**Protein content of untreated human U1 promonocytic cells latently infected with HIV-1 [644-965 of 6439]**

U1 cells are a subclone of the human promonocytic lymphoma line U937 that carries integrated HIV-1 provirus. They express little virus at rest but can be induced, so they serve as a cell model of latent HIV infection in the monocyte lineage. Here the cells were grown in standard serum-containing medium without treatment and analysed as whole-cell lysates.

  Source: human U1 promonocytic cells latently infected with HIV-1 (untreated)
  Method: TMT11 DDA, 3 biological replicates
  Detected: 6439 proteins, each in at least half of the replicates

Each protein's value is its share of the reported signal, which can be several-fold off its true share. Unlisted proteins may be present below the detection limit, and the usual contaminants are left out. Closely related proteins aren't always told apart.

Rank,Gene,Accession,Abundance (%)
644,UBTF,P17480,0.037
645,CNN2,Q99439,0.037
646,USO1,O60763,0.037
647,KIF5B,P33176,0.037
648,TUBA4A,P68366,0.037
649,PSMC5,P62195,0.037
650,SF3A3,Q12874,0.037
651,ARGLU1,Q9NWB6,0.037
652,SNX2,O60749,0.037
653,NME2,P22392,0.037
654,UBE2N,P61088,0.037
655,EIF5,P55010,0.037
656,SET,Q01105,0.037
657,RPS21,P63220,0.037
658,RO60,P10155,0.037
659,COX5A,P20674,0.037
660,ACADM,P11310,0.037
661,ACAT2,Q9BWD1,0.037
662,ME2,P23368,0.037
663,DCTN2,Q13561,0.036
664,MTA2,O94776,0.036
665,RPS27A,P62979,0.036
666,CDC5L,Q99459,0.036
667,HNRNPDL,O14979,0.036
668,RPS20,P60866,0.036
669,ASNS,P08243,0.036
670,ELOC,Q15369,0.036
671,PLOD3,O60568,0.036
672,POLR2A,P24928,0.036
673,XPNPEP1,Q9NQW7,0.036
674,HEATR1,Q9H583,0.036
675,ETFB,P38117,0.036
676,ILKAP,Q9H0C8,0.036
677,FUBP3,Q96I24,0.036
678,SYK,P43405,0.036
679,ELMO1,Q92556,0.035
680,RRM1,P23921,0.035
681,NOP58,Q9Y2X3,0.035
682,VPS35,Q96QK1,0.035
683,YWHAH,Q04917,0.035
684,PRKCD,Q05655,0.035
685,SKP1,P63208,0.035
686,NUDT21,O43809,0.035
687,MDN1,Q9NU22,0.035
688,ANXA11,P50995,0.035
689,KIF11,P52732,0.035
690,ARPC5,O15511,0.035
691,VDAC3,Q9Y277,0.035
692,PPIF,P30405,0.035
693,DNM1L,O00429,0.035
694,ACOT7,O00154,0.035
695,AFG3L2,Q9Y4W6,0.035
696,RPS24,P62847,0.035
697,GFPT1,Q06210,0.035
698,ATL3,Q6DD88,0.034
699,DYNLL1,P63167,0.034
700,MTDH,Q86UE4,0.034
701,VASP,P50552,0.034
702,UNC45A,Q9H3U1,0.034
703,RPL26,P61254,0.034
704,EDF1,O60869,0.034
705,PPID,Q08752,0.034
706,STK10,O94804,0.034
707,ACSL4,O60488,0.034
708,EIF2S2,P20042,0.034
709,COX5B,P10606,0.034
710,IPO7,O95373,0.034
711,API5,Q9BZZ5,0.034
712,PFDN1,O60925,0.034
713,GLRX3,O76003,0.034
714,SRSF7,Q16629,0.034
715,NAMPT,P43490,0.034
716,DDX39B,Q13838,0.033
717,MYO1G,B0I1T2,0.033
718,UQCRC2,P22695,0.033
719,ACTL6A,O96019,0.033
720,RIF1,Q5UIP0,0.033
721,PAFAH1B1,P43034,0.033
722,SMS,P52788,0.033
723,EFHD2,Q96C19,0.033
724,SNW1,Q13573,0.033
725,RBM26,Q5T8P6,0.033
726,RAD23B,P54727,0.033
727,BSG,P35613,0.033
728,CDK1,P06493,0.033
729,SART1,O43290,0.033
730,EDC4,Q6P2E9,0.033
731,LYZ,P61626,0.033
732,ANXA4,P09525,0.033
733,VAT1,Q99536,0.033
734,SCP2,P22307,0.032
735,DNAJC3,Q13217,0.032
736,HNRNPH3,P31942,0.032
737,RPL22,P35268,0.032
738,CPNE3,O75131,0.032
739,NOP2,P46087,0.032
740,USP5,P45974,0.032
741,ABCF2,Q9UG63,0.032
742,EIF3J,O75822,0.032
743,MYL12B,O14950,0.032
744,PALM2AKAP2,Q9Y2D5,0.032
745,BTK,Q06187,0.032
746,VAV1,P15498,0.032
747,CNOT1,A5YKK6,0.032
748,CTPS1,P17812,0.032
749,U2SURP,O15042,0.032
750,CARS1,P49589,0.032
751,RNPEP,Q9H4A4,0.032
752,RPL9,P32969,0.031
753,TRIM25,Q14258,0.031
754,PSMB1,P20618,0.031
755,NCAPG,Q9BPX3,0.031
756,ATG3,Q9NT62,0.031
757,SLK,Q9H2G2,0.031
758,DYNC1LI1,Q9Y6G9,0.031
759,DDX23,Q9BUQ8,0.031
760,CDC42,P60953,0.031
761,PABPC1,P11940,0.031
762,EIF1AX,P47813,0.031
763,SMARCC1,Q92922,0.031
764,TMA7,Q9Y2S6,0.031
765,DDOST,P39656,0.031
766,TCEA1,P23193,0.031
767,ALDH9A1,P49189,0.031
768,ADK,P55263,0.031
769,PRMT5,O14744,0.031
770,HARS1,P12081,0.031
771,CAPZA1,P52907,0.031
772,TACC3,Q9Y6A5,0.03
773,LUC7L2,Q9Y383,0.03
774,PDHB,P11177,0.03
775,KDM1A,O60341,0.03
776,ANP32A,P39687,0.03
777,PFDN2,Q9UHV9,0.03
778,EIF3G,O75821,0.03
779,AP2B1,P63010,0.03
780,CORO7,P57737,0.03
781,ARHGAP45,Q92619,0.03
782,SBDS,Q9Y3A5,0.03
783,LARP1,Q6PKG0,0.03
784,DPP3,Q9NY33,0.03
785,ZYX,Q15942,0.03
786,YWHAB,P31946,0.03
787,MACROH2A1,O75367,0.03
788,NCAPH,Q15003,0.029
789,KIF15,Q9NS87,0.029
790,RAB14,P61106,0.029
791,VBP1,P61758,0.029
792,IQGAP2,Q13576,0.029
793,FUS,P35637,0.029
794,SON,P18583,0.029
795,AIMP2,Q13155,0.029
796,SAP18,O00422,0.029
797,PFDN5,Q99471,0.029
798,CD44,P16070,0.029
799,NIT2,Q9NQR4,0.029
800,CARM1,Q86X55,0.029
801,OGT,O15294,0.029
802,ERO1A,Q96HE7,0.029
803,TXNRD1,Q16881,0.029
804,HBS1L,Q9Y450,0.029
805,NAP1L4,Q99733,0.029
806,PSMB6,P28072,0.029
807,HMGN1,P05114,0.029
808,LUC7L3,O95232,0.029
809,PNPT1,Q8TCS8,0.029
810,CHERP,Q8IWX8,0.029
811,IARS2,Q9NSE4,0.028
812,CLINT1,Q14677,0.028
813,RUFY1,Q96T51,0.028
814,DHX16,O60231,0.028
815,HNRNPF,P52597,0.028
816,ERLIN1,O75477,0.028
817,AP2M1,Q96CW1,0.028
818,OPA1,O60313,0.028
819,MYO1F,O00160,0.028
820,SMU1,Q2TAY7,0.028
821,GPKOW,Q92917,0.028
822,PSMD7,P51665,0.028
823,CELF2,O95319,0.028
824,FEN1,P39748,0.028
825,HSD17B10,Q99714,0.028
826,PITRM1,Q5JRX3,0.028
827,RBM10,P98175,0.028
828,CDV3,Q9UKY7,0.028
829,CHORDC1,Q9UHD1,0.028
830,NLN,Q9BYT8,0.028
831,PSMD14,O00487,0.028
832,THOC2,Q8NI27,0.028
833,ATP6V1B2,P21281,0.028
834,DSP,P15924,0.028
835,GSPT1,P15170,0.028
836,TMSB10,P63313,0.028
837,TMED10,P49755,0.028
838,PSIP1,O75475,0.028
839,PAK2,Q13177,0.028
840,SEC31A,O94979,0.028
841,PSPC1,Q8WXF1,0.028
842,ELOB,Q15370,0.027
843,GFM1,Q96RP9,0.027
844,H1-10,Q92522,0.027
845,GLS,O94925,0.027
846,PDS5B,Q9NTI5,0.027
847,FMNL1,O95466,0.027
848,RRP12,Q5JTH9,0.027
849,OSBP,P22059,0.027
850,HP1BP3,Q5SSJ5,0.027
851,RAB3GAP2,Q9H2M9,0.027
852,BOLA2,Q9H3K6,0.027
853,PSAP,P07602,0.027
854,PSMB8,P28062,0.027
855,NANS,Q9NR45,0.027
856,CCAR1,Q8IX12,0.027
857,PPA2,Q9H2U2,0.027
858,ITGB1,P05556,0.027
859,MAGED2,Q9UNF1,0.027
860,CPSF1,Q10570,0.027
861,SKIC3,Q6PGP7,0.027
862,P4HA1,P13674,0.027
863,SF1,Q15637,0.027
864,TNPO1,Q92973,0.027
865,RBM39,Q14498,0.027
866,SNX5,Q9Y5X3,0.027
867,NUP155,O75694,0.027
868,WAS,P42768,0.027
869,IDE,P14735,0.027
870,NOC2L,Q9Y3T9,0.027
871,USP10,Q14694,0.027
872,DEK,P35659,0.027
873,NUP214,P35658,0.027
874,PRP4K,Q13523,0.027
875,PBK,Q96KB5,0.026
876,SRI,P30626,0.026
877,OAT,P04181,0.026
878,SH3KBP1,Q96B97,0.026
879,AP2A1,O95782,0.026
880,HNRNPH1,P31943,0.026
881,FTSJ3,Q8IY81,0.026
882,COPS2,P61201,0.026
883,SAFB,Q15424,0.026
884,UBA6,A0AVT1,0.026
885,RAE1,P78406,0.026
886,CHMP4B,Q9H444,0.026
887,PCK2,Q16822,0.026
888,ATP5PB,P24539,0.026
889,WDHD1,O75717,0.026
890,UQCRC1,P31930,0.026
891,SRP54,P61011,0.026
892,TTC1,Q99614,0.026
893,PNP,P00491,0.026
894,PPIL1,Q9Y3C6,0.026
895,KIF4A,O95239,0.026
896,RAB1A,P62820,0.026
897,RHOA,P61586,0.025
898,AP3B1,O00203,0.025
899,GRK2,P25098,0.025
900,SRP9,P49458,0.025
901,ECPAS,Q5VYK3,0.025
902,FAM107B,Q9H098,0.025
903,GLUL,P15104,0.025
904,PSME3,P61289,0.025
905,CRIP1,P50238,0.025
906,PLCG2,P16885,0.025
907,SRSF2,Q01130,0.025
908,CARS2,Q9HA77,0.025
909,WDR12,Q9GZL7,0.025
910,DDX6,P26196,0.025
911,UBE2M,P61081,0.025
912,SUPT6H,Q7KZ85,0.025
913,COMT,P21964,0.025
914,TRMT10C,Q7L0Y3,0.025
915,PTK2B,Q14289,0.025
916,PES1,O00541,0.025
917,PRKAR2A,P13861,0.025
918,SGTA,O43765,0.025
919,ARMC6,Q6NXE6,0.025
920,RASAL3,Q86YV0,0.025
921,PGLS,O95336,0.025
922,CKAP4,Q07065,0.025
923,TNPO3,Q9Y5L0,0.025
924,SNRPA1,P09661,0.025
925,PSME2,Q9UL46,0.025
926,ADRM1,Q16186,0.025
927,RPL27A,P46776,0.025
928,CNPY3,Q9BT09,0.025
929,CTSD,P07339,0.025
930,MAPK14,Q16539,0.025
931,PBRM1,Q86U86,0.025
932,DNAJA2,O60884,0.025
933,TIPRL,O75663,0.025
934,VRK1,Q99986,0.024
935,IK,Q13123,0.024
936,PRKCB,P05771,0.024
937,RRM2,P31350,0.024
938,METAP1,P53582,0.024
939,ACSL1,P33121,0.024
940,RBM17,Q96I25,0.024
941,SUCLG1,P53597,0.024
942,WIPF1,O43516,0.024
943,PLAA,Q9Y263,0.024
944,DRG1,Q9Y295,0.024
945,CAPN1,P07384,0.024
946,LAMP1,P11279,0.024
947,CALU,O43852,0.024
948,MTAP,Q13126,0.024
949,CUL2,Q13617,0.024
950,GAK,O14976,0.024
951,ATP1B3,P54709,0.024
952,SNRPA,P09012,0.024
953,SDHB,P21912,0.024
954,EIF3F,O00303,0.024
955,ZNF638,Q14966,0.024
956,DLST,P36957,0.024
957,SEPTIN9,Q9UHD8,0.024
958,SNRPD2,P62316,0.024
959,ANXA7,P20073,0.024
960,MYO18A,Q92614,0.024
961,HMGA1,P17096,0.024
962,PBDC1,Q9BVG4,0.024
963,RPIA,P49247,0.024
964,SUGT1,Q9Y2Z0,0.024
965,SYMPK,Q92797,0.024